== MCPH1, Microcephalin, isoform A, Drosophila melanogaster [A1Z8Q7] ==

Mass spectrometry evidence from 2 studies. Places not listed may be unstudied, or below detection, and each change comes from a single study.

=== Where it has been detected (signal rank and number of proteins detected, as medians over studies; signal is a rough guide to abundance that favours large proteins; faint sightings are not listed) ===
* testis; #1000 of 5700 (1 study)

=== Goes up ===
* heterozygous atg2 mutation vs mtDNA mutator alone — whole third instar Drosophila melanogaster larvae — 1.7x (n=4)
* heterozygous dilp1 mutation vs mtDNA mutator alone — whole third instar Drosophila melanogaster larvae — 1.7x (n=4)